## CAALFM_C504470CA (RRM domain-containing protein) in Candida albicans [Q5AK88]

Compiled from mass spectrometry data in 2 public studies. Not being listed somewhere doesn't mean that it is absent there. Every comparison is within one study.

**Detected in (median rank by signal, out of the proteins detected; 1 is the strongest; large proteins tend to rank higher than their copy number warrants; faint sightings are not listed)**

cultured cells | rank 1200 of 4300 (1 study)

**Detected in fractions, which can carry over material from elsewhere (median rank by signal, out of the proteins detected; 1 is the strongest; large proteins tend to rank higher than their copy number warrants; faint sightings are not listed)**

biofilm, extracellular vesicles | rank 48 of 400 (1 study)

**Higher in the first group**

gid5 deletion vs wild type [Candida albicans cells]: 2x (n=3)
gid4 deletion vs wild type, before copper stress [Candida albicans cells]: 1.8x (n=3)
gid4 deletion vs wild type, 15 min copper stress [Candida albicans cells]: 1.8x (n=3)
gid4 deletion vs wild type, 60 min copper stress [Candida albicans cells]: 1.7x (n=2)

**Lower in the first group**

60 min copper stress vs before copper, wild type [Candida albicans cells]: 1.5x (n=2)